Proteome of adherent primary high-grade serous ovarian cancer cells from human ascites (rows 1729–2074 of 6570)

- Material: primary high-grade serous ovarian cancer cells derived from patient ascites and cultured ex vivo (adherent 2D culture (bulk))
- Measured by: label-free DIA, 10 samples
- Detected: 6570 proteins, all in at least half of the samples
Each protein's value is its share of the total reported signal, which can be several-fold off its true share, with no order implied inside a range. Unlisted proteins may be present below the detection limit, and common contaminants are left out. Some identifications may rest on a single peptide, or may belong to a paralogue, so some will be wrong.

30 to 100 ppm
gene name	protein
AACS	Acetoacetyl-CoA synthetase
ABCA8	ABC-type organic anion transporter ABCA8
ABCF3	ATP-binding cassette sub-family F member 3
ABHD10	Palmitoyl-protein thioesterase ABHD10, mitochondrial
ACIN1	Apoptotic chromatin condensation inducer in the nucleus
ACO1	Cytoplasmic aconitate hydratase
ACOT1	Acyl-coenzyme A thioesterase 1
ACOT8	Acyl-coenzyme A thioesterase 8
ACP2	Lysosomal acid phosphatase
ACY1	Aminoacylase-1
ADD1	Alpha-adducin
ADD3	Gamma-adducin
ADPGK	ADP-dependent glucokinase
AFG3L2	Mitochondrial inner membrane m-AAA protease component AFG3L2
AIP	AH receptor-interacting protein
AKR1C3	Aldo-keto reductase family 1 member C3
AKR1D1	Aldo-keto reductase family 1 member D1
ALAD	Delta-aminolevulinic acid dehydratase
ALDH3A2	Aldehyde dehydrogenase family 3 member A2
ALDH3B1	Aldehyde dehydrogenase family 3 member B1
ALDH6A1	Methylmalonate-semialdehyde/malonate-semialdehyde dehydrogenase [acylating], mitochondrial
ALG2	Alpha-1,3/1,6-mannosyltransferase ALG2
AP2A2	AP-2 complex subunit alpha-2
ARFGAP1	ADP-ribosylation factor GTPase-activating protein 1
ARFIP1	Arfaptin-1
ARMCX3	Armadillo repeat-containing X-linked protein 3
ARSA	Arylsulfatase A
ASAP1	Arf-GAP with SH3 domain, ANK repeat and PH domain-containing protein 1
ATAD3B	ATPase family AAA domain-containing protein 3B
ATOX1	Copper transport protein ATOX1
ATP6V1E1	V-type proton ATPase subunit E 1
ATP6V1G1	V-type proton ATPase subunit G 1
ATXN2L	Ataxin-2-like protein
BABAM2	BRISC and BRCA1-A complex member 2
BICRA	BRD4-interacting chromatin-remodeling complex-associated protein
BOLA2	BolA-like protein 2
BRIX1	Ribosome biogenesis protein BRX1 homolog
C12orf57	Protein C10
C1GALT1C1	C1GALT1-specific chaperone 1
C2CD3	C2 domain-containing protein 3
CAP2	Adenylyl cyclase-associated protein 2
CBFB	Core-binding factor subunit beta
CCDC47	PAT complex subunit CCDC47
CCDC80	Coiled-coil domain-containing protein 80
CCDC97	Coiled-coil domain-containing protein 97
CD2AP	CD2-associated protein
CD46	Membrane cofactor protein
CD59	CD59 glycoprotein
CDC42BPB	Serine/threonine-protein kinase MRCK beta
CDC5L	Cell division cycle 5-like protein
CFI	Complement factor I
CHCHD2	Coiled-coil-helix-coiled-coil-helix domain-containing protein 2
CHCHD3	MICOS complex subunit MIC19
CHMP2A	Charged multivesicular body protein 2a
CHPF	Chondroitin sulfate synthase 2
CLIC5	Chloride intracellular channel protein 5
CLINT1	Clathrin interactor 1
CLPTM1	Putative lipid scramblase CLPTM1
CLPTM1L	Lipid scramblase CLPTM1L
CMAS	N-acylneuraminate cytidylyltransferase
CNPY3	Protein canopy homolog 3
COL1A1	Collagen alpha-1(I) chain
COL1A2	Collagen alpha-2(I) chain
COL20A1	Collagen alpha-1(XX) chain
COL5A1	Collagen alpha-1(V) chain
COX20	Cytochrome c oxidase assembly protein COX20, mitochondrial
CPQ	Carboxypeptidase Q
CPT1A	Carnitine O-palmitoyltransferase 1, liver isoform
CSNK2A2	Casein kinase II subunit alpha'
CSTF2	Cleavage stimulation factor subunit 2
CTBP2	C-terminal-binding protein 2
CTPS1	CTP synthase 1
CYC1	Cytochrome c1, heme protein, mitochondrial
DARS2	Aspartate--tRNA ligase, mitochondrial
DAZAP1	DAZ-associated protein 1
DCN	Decorin
DDAH2	Putative hydrolase DDAH2
DDRGK1	DDRGK domain-containing protein 1
DENR	Density-regulated protein
DHCR7	7-dehydrocholesterol reductase
DHRS1	Dehydrogenase/reductase SDR family member 1
DNAJA1	DnaJ homolog subfamily A member 1
DNAJA2	DnaJ homolog subfamily A member 2
DNAJC3	DnaJ homolog subfamily C member 3
DNPEP	Aspartyl aminopeptidase
DTX3L	E3 ubiquitin-protein ligase DTX3L
DTYMK	Thymidylate kinase
DYNLL1	Dynein light chain 1, cytoplasmic
EBP	3-beta-hydroxysteroid-Delta(8),Delta(7)-isomerase
ECI2	Enoyl-CoA delta isomerase 2
EEF1A2	Elongation factor 1-alpha 2
EIF2B5	Translation initiation factor eIF2B subunit epsilon
EMC4	ER membrane protein complex subunit 4
EMC7	Endoplasmic reticulum membrane protein complex subunit 7
EML3	Echinoderm microtubule-associated protein-like 3
ENDOG	Endonuclease G, mitochondrial
ENPP7	Ectonucleotide pyrophosphatase/phosphodiesterase family member 7
EPS8L2	Epidermal growth factor receptor kinase substrate 8-like protein 2
ERAP1	Endoplasmic reticulum aminopeptidase 1
EXOC3	Exocyst complex component 3
EXPH5	Exophilin-5
FAHD2A	Oxaloacetate tautomerase FAHD2A, mitochondrial
FAM86B2	Putative protein N-methyltransferase FAM86B2
FBXO2	F-box only protein 2
FDFT1	Squalene synthase
FHL2	Four and a half LIM domains protein 2
FILIP1L	Filamin A-interacting protein 1-like
FKBP4	Peptidyl-prolyl cis-trans isomerase FKBP4
FKBP8	Peptidyl-prolyl cis-trans isomerase FKBP8
FMN1	Formin-1
FN1	Fibronectin
GALE	UDP-glucose 4-epimerase
GALNS	N-acetylgalactosamine-6-sulfatase
GAPVD1	GTPase-activating protein and VPS9 domain-containing protein 1
GAR1	H/ACA ribonucleoprotein complex subunit 1
GATD1	Glutamine amidotransferase-like class 1 domain-containing protein 1
GBF1	Golgi-specific brefeldin A-resistance guanine nucleotide exchange factor 1
GFM1	Elongation factor G, mitochondrial
GHITM	Growth hormone-inducible transmembrane protein
GLTP	Glycolipid transfer protein
GM2A	Ganglioside GM2 activator
GMPS	GMP synthase [glutamine-hydrolyzing]
GNPNAT1	Glucosamine 6-phosphate N-acetyltransferase
GOLGA2	Golgin subfamily A member 2
GOLM2	Protein GOLM2
GOLPH3	Golgi phosphoprotein 3
GPS1	COP9 signalosome complex subunit 1
GSDME	Gasdermin-E
GSN	Gelsolin
GSTZ1	Maleylacetoacetate isomerase
GTF3C4	General transcription factor 3C polypeptide 4
GUK1	Guanylate kinase
GUSB	Beta-glucuronidase
H1-0	Histone H1.0
H3-3A	Histone H3.3
HADH	Hydroxyacyl-coenzyme A dehydrogenase, mitochondrial
HARS2	Histidine--tRNA ligase, mitochondrial
HIBCH	3-hydroxyisobutyryl-CoA hydrolase, mitochondrial
HINT2	Adenosine 5'-monophosphoramidase HINT2
HMGCL	Hydroxymethylglutaryl-CoA lyase, mitochondrial
HS2ST1	Heparan sulfate 2-O-sulfotransferase 1
HTATIP2	Protein HTATIP2
IDH3G	Isocitrate dehydrogenase [NAD] subunit gamma, mitochondrial
IFITM2	Interferon-induced transmembrane protein 2
ILK	Scaffold protein ILK
ILVBL	2-hydroxyacyl-CoA lyase 2
IMPA1	Inositol monophosphatase 1
IPO9	Importin-9
IST1	IST1 homolog
JPT1	Jupiter microtubule associated homolog 1
KEAP1	Kelch-like ECH-associated protein 1
KPNA2	Importin subunit alpha-1
LARP4B	La-related protein 4B
LMCD1	LIM and cysteine-rich domains protein 1
LNPK	Endoplasmic reticulum junction formation protein lunapark
LRRFIP1	Leucine-rich repeat flightless-interacting protein 1
LRRN4	Leucine-rich repeat neuronal protein 4
LSM5	U6 snRNA-associated Sm-like protein LSm5
LUM	Lumican
LUZP1	Leucine zipper protein 1
LYPLA2	Acyl-protein thioesterase 2
MAGOH	Protein mago nashi homolog
MAGT1	Dolichyl-diphosphooligosaccharide--protein glycosyltransferase subunit MAGT1
MAP1A	Microtubule-associated protein 1A
MAPK9	Mitogen-activated protein kinase 9
MEAK7	MTOR-associated protein MEAK7
MEDAG	Mesenteric estrogen-dependent adipogenesis protein
METAP1	Methionine aminopeptidase 1
MFGE8	Lactadherin
MIA3	Transport and Golgi organization protein 1 homolog
MICAL2	[F-actin]-monooxygenase MICAL2
MIX23	Protein MIX23
MMP14	Matrix metalloproteinase-14
MOSPD2	Motile sperm domain-containing protein 2
MOV10	Helicase MOV-10
MRE11	Double-strand break repair protein MRE11
MRPL1	Large ribosomal subunit protein uL1m
MRPL41	Large ribosomal subunit protein mL41
MRPL46	Large ribosomal subunit protein mL46
MRPS22	Small ribosomal subunit protein mS22
MRPS23	Small ribosomal subunit protein mS23
MRPS9	Small ribosomal subunit protein uS9m
MT-ATP8	ATP synthase F(0) complex subunit 8
MT-CO2	Cytochrome c oxidase subunit 2
MTA2	Metastasis-associated protein MTA2
MTCH2	Mitochondrial carrier homolog 2
MVD	Diphosphomevalonate decarboxylase
MYG1	MYG1 exonuclease
NAT10	RNA cytidine acetyltransferase
NCEH1	Neutral cholesterol ester hydrolase 1
NCK1	SH2/SH3 adapter protein NCK1
NDUFA12	NADH dehydrogenase [ubiquinone] 1 alpha subcomplex subunit 12
NDUFA13	NADH dehydrogenase [ubiquinone] 1 alpha subcomplex subunit 13
NDUFB5	NADH dehydrogenase [ubiquinone] 1 beta subcomplex subunit 5, mitochondrial
NDUFS5	NADH dehydrogenase [ubiquinone] iron-sulfur protein 5
NEU1	Sialidase-1
NLE1	Notchless protein homolog 1
NLN	Neurolysin, mitochondrial
NOL7	U3 small nucleolar RNA-associated protein NOL7
NPC1	NPC intracellular cholesterol transporter 1
NPM3	Nucleoplasmin-3
NRDC	Nardilysin
NUDT9	ADP-ribose pyrophosphatase, mitochondrial
NUP107	Nuclear pore complex protein Nup107
NUP133	Nuclear pore complex protein Nup133
NUP210	Nuclear pore membrane glycoprotein 210
NUP54	Nucleoporin p54
NUP93	Nuclear pore complex protein Nup93
OPA1	Dynamin-like GTPase OPA1, mitochondrial
OPA3	Optic atrophy 3 protein
OSBP	Oxysterol-binding protein 1
PAFAH1B2	Platelet-activating factor acetylhydrolase IB subunit alpha2
PAIP1	Polyadenylate-binding protein-interacting protein 1
PAK1	Serine/threonine-protein kinase PAK 1
PARD3	Partitioning defective 3 homolog
PARP1	Poly [ADP-ribose] polymerase 1
PARP12	Protein mono-ADP-ribosyltransferase PARP12
PARVB	Beta-parvin
PAWR	PRKC apoptosis WT1 regulator protein
PDE12	2',5'-phosphodiesterase 12
PELP1	Proline-, glutamic acid- and leucine-rich protein 1
PFKM	ATP-dependent 6-phosphofructokinase, muscle type
PHKA1	Phosphorylase b kinase regulatory subunit alpha, skeletal muscle isoform
PIN1	Peptidyl-prolyl cis-trans isomerase NIMA-interacting 1
PITPNB	Phosphatidylinositol transfer protein beta isoform
PLAA	Phospholipase A-2-activating protein
PLAUR	Urokinase plasminogen activator surface receptor
PLGRKT	Plasminogen receptor (KT)
PLXNB2	Plexin-B2
PMPCB	Mitochondrial-processing peptidase subunit beta
PNN	Pinin
POLR1C	DNA-directed RNA polymerases I and III subunit RPAC1
POLR2H	DNA-directed RNA polymerases I, II, and III subunit RPABC3
PPFIBP1	Liprin-beta-1
PPP2R2A	Serine/threonine-protein phosphatase 2A 55 kDa regulatory subunit B alpha isoform
PPP3R1	Calcineurin subunit B type 1
PPT2	Lysosomal thioesterase PPT2
PRKACA	cAMP-dependent protein kinase catalytic subunit alpha
PRPF19	Pre-mRNA-processing factor 19
PRPF31	U4/U6 small nuclear ribonucleoprotein Prp31
PRRC1	Protein PRRC1
PRRC2A	Protein PRRC2A
PRXL2A	Peroxiredoxin-like 2A
PTCD3	Small ribosomal subunit protein mS39
PTK2	Focal adhesion kinase 1
PTMS	Parathymosin
PTPN11	Tyrosine-protein phosphatase non-receptor type 11
PTPN12	Tyrosine-protein phosphatase non-receptor type 12
PTPN23	Tyrosine-protein phosphatase non-receptor type 23
PTTG1IP	Pituitary tumor-transforming gene 1 protein-interacting protein
PWP1	Periodic tryptophan protein 1 homolog
PYM1	Partner of Y14 and mago
RAB23	Ras-related protein Rab-23
RAB5A	Ras-related protein Rab-5A
RAB9A	Ras-related protein Rab-9A
RABAC1	Prenylated Rab acceptor protein 1
RABL6	Rab-like protein 6
RAC2	Ras-related C3 botulinum toxin substrate 2
RAPH1	Ras-associated and pleckstrin homology domains-containing protein 1
RBM17	Splicing factor 45
RBM25	RNA-binding protein 25
RBM8A	RNA-binding protein 8A
RFLNA	Refilin-A
RHEB	GTP-binding protein Rheb
RMDN3	Regulator of microtubule dynamics protein 3
RNASEH2C	Ribonuclease H2 subunit C
RPA1	Replication protein A 70 kDa DNA-binding subunit
RPL7L1	Ribosomal protein uL30-like
RPS29	Small ribosomal subunit protein uS14
RRAGB	Ras-related GTP-binding protein B
RRAS	Ras-related protein R-Ras
RRAS2	Ras-related protein R-Ras2
SACM1L	Phosphatidylinositol-3-phosphatase SAC1
SAFB	Scaffold attachment factor B1
SEC24B	Protein transport protein Sec24B
SEC61A1	Protein transport protein Sec61 subunit alpha isoform 1
SEC61B	Protein transport protein Sec61 subunit beta
SEC63	Translocation protein SEC63 homolog
SELENOM	Selenoprotein M
SERPINB1	Leukocyte elastase inhibitor
SF3B6	Splicing factor 3B subunit 6
SGPL1	Sphingosine-1-phosphate lyase 1
SGSH	N-sulphoglucosamine sulphohydrolase
SH3KBP1	SH3 domain-containing kinase-binding protein 1
SIK2	Serine/threonine-protein kinase SIK2
SIL1	Nucleotide exchange factor SIL1
SIPA1	Signal-induced proliferation-associated protein 1
SKIC3	Superkiller complex protein 3
SLC25A10	Mitochondrial dicarboxylate carrier
SLC35A4	SLC35A4 upstream open reading frame protein
SLC44A2	Choline transporter-like protein 2
SMC2	Structural maintenance of chromosomes protein 2
SMIM20	Small integral membrane protein 20
SMN1	Survival motor neuron protein
SNAP23	Synaptosomal-associated protein 23
SNX5	Sorting nexin-5
SNX6	Sorting nexin-6
SNX9	Sorting nexin-9
SOBP	Sine oculis-binding protein homolog
SORBS3	Vinexin
SPAG9	C-Jun-amino-terminal kinase-interacting protein 4
SPATS2L	SPATS2-like protein
SPR	Sepiapterin reductase
SPTLC1	Serine palmitoyltransferase 1
SQLE	Squalene monooxygenase
SRP19	Signal recognition particle 19 kDa protein
STAM2	Signal transducing adapter molecule 2
STAT2	Signal transducer and activator of transcription 2
STK24	Serine/threonine-protein kinase 24
STX5	Syntaxin-5
SUPT6H	Transcription elongation factor SPT6
SYAP1	Synapse-associated protein 1
TBL2	Transducin beta-like protein 2
TIAL1	Nucleolysin TIAR
TIMM9	Mitochondrial import inner membrane translocase subunit Tim9
TIMP2	Metalloproteinase inhibitor 2
TIPRL	TIP41-like protein
TMED4	Transmembrane emp24 domain-containing protein 4
TMED7	Transmembrane emp24 domain-containing protein 7
TMEM184C	Transmembrane protein 184C
TMEM258	Dolichyl-diphosphooligosaccharide--protein glycosyltransferase subunit TMEM258
TP53BP1	TP53-binding protein 1
TPD52	Tumor protein D52
TPP2	Tripeptidyl-peptidase 2
TSC22D1	TSC22 domain family protein 1
TSFM	Elongation factor Ts, mitochondrial
TSG101	Tumor susceptibility gene 101 protein
UAP1L1	UDP-N-acetylhexosamine pyrophosphorylase-like protein 1
UBA3	NEDD8-activating enzyme E1 catalytic subunit
UFC1	Ubiquitin-fold modifier-conjugating enzyme 1
UGGT2	UDP-glucose:glycoprotein glucosyltransferase 2
UNC119B	Protein unc-119 homolog B
UQCC2	Ubiquinol-cytochrome c reductase complex assembly factor 2
USE1	Vesicle transport protein USE1
USP10	Ubiquitin carboxyl-terminal hydrolase 10
USP15	Ubiquitin carboxyl-terminal hydrolase 15
USP39	Ubiquitin carboxyl-terminal hydrolase 39
VPS35L	VPS35 endosomal protein-sorting factor-like
WASH3P/WASH2P	Putative WAS protein family homolog 3
WBP11	WW domain-binding protein 11
XRN2	5'-3' exoribonuclease 2
YKT6	Synaptobrevin homolog YKT6
YME1L1	ATP-dependent zinc metalloprotease YME1L1
YTHDF3	YTH domain-containing family protein 3
ZC3H15	Zinc finger CCCH domain-containing protein 15
ZNRD2	Protein ZNRD2